ATJ3 (Chaperone protein dnaJ 3) in Arabidopsis thaliana

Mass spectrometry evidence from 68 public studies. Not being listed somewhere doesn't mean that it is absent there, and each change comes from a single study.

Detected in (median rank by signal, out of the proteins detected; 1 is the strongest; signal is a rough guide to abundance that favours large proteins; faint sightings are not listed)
  cell suspension culture — #150 of 4800 (1 study)
  mature pollen — #140 of 3700 (1 study)
  embryo — #210 of 1900 (1 study)
  seedling — #680 of 3800 (20 studies, middle half 490 to 1300)
  seed — #810 of 4600 (2 studies, 590 to 1000)
  dry seed — #650 of 2800 (1 study)
  leaf — #670 of 2800 (10 studies, middle half 450 to 980)
  whole plant — #940 of 4600 (5 studies, 650 to 1100)
  cultured cells — #830 of 3500 (3 studies, 120 to 860)
  rosette — #950 of 3100 (4 studies, 500 to 1600)
  seedling (Arabidopsis thaliana with Actinacidiphila bryophytorum) — #920 of 2400 (1 study)
  leaf epidermis — #1200 of 3700 (1 study)
  root — #1400 of 4800 (5 studies, 480 to 2600)
  leaf epidermis (Arabidopsis thaliana with Fusarium graminearum) — #1300 of 3600 (1 study)
  seedling (Arabidopsis thaliana with Actinacidiphila cocklensis) — #1000 of 2400 (1 study)
  shoot — #2100 of 4100 (4 studies, 500 to 2200)

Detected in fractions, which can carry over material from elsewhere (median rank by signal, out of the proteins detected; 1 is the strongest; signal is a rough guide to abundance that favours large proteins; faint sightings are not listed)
  inflorescence, nuclei-enriched extract — #130 of 3200 (1 study)
  cell suspension culture, soluble fraction — #230 of 6000 (1 study)
  chloroplasts — #400 of 3700 (1 study)
  leaf, membranes — #440 of 2600 (1 study)
  cultured cells, clathrin-coated vesicles — #520 of 3400 (1 study)
  leaf nuclei, nuclear extract — #410 of 1600 (1 study)
  seed, polysomes — #770 of 5300 (1 study)
  root, plasma membrane — #1100 of 4800 (1 study)
  seed, monosomes — #1400 of 6300 (1 study)

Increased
  combined high light and chilling stress (72 h) vs control conditions, in Col-0 [rosette leaves of Arabidopsis thaliana Col-0 plants]: 1.8× (n=3)

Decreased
  72 h vs 48 h after imbibition [seeds of Arabidopsis thaliana Col-0]: 2.2× (n=3)
  Cvi-0 vs Col-0, imbibed seeds, polysomal fraction [seeds of Arabidopsis thaliana accession Cvi-0 vs seeds of Arabidopsis thaliana accession Col-0]: 4.4× (n=3)
  96 h white light vs 0 h (etiolated) [whole seedlings of Arabidopsis thaliana Col-0 grown 3 days in the dark]: 1.7× (n=3)
  carbon starvation vs control with carbon [Arabidopsis thaliana Col-0 plants]: 4× (n=4)
  carbon starvation vs control with carbon, in atg5 knockout [Arabidopsis thaliana plants]: 1.8× (n=4)
  carbon starvation vs control with carbon, in atg7 knockout [Arabidopsis thaliana plants]: 2× (n=4)
  carbon starvation vs control with carbon, in atg8 nine-gene mutant [Arabidopsis thaliana plants]: 2.9× (n=4)

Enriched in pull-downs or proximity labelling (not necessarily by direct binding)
  FLAG-tagged wild-type HSP70-1 pull-down vs untagged control [anti-FLAG pull-downs from roots of Arabidopsis thaliana fei1fei2 seedlings]: 2.5× (n=6)
  3HA-FBW2 pull-down vs Col-0 control [anti-HA immunoprecipitates from Arabidopsis thaliana seedlings]: 7.5× (n=4)
  3HA-FBW2 pull-down in ago1-27 mutant vs Col-0 control [anti-HA immunoprecipitates from Arabidopsis thaliana seedlings]: 7.8× (n=4)
  AP-3β-GFP pull-down vs GFP alone [anti-GFP pull-downs from 7-day-old Arabidopsis thaliana seedlings expressing AP-3β-GFP vs anti-GFP pull-downs from 7-day-old Arabidopsis thaliana seedlings expressing GFP]: 2.3× (n=2)
  SWP73A-YFP pull-down vs YFP-only control [anti-GFP pull-downs from three-week-old Arabidopsis thaliana plants]: 2× (n=6)
  AHA-labelled click enrichment vs no-AHA control [click-enriched newly synthesized proteins from Arabidopsis thaliana seedlings]: 2.2× (n=4)
  AtMC3-GFP pull-down vs wild-type (no GFP) pull-down, both well-watered [anti-GFP pull-downs from 3-week-old Arabidopsis thaliana plants]: 5.2× (n=4)

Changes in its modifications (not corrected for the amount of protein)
  K260 ubiquitination (K-ε-GG) (Q94AW8): dexamethasone (10 µM, 6 h, VND7 induction) vs mock, in VND7-VP16-GR line [10-day-old Arabidopsis thaliana seedlings]: quantified only in VND7 DEX (n=4)